## LOC100817490, ATP phosphoribosyltransferase, Glycine max

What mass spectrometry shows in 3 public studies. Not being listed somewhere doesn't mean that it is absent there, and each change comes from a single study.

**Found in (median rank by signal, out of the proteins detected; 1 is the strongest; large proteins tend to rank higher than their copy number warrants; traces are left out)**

- seed	no. 530 of 3500 (1 study)
- alternative protein food	no. 820 of 4300 (1 study)
- leaf	no. 620 of 1900 (1 study)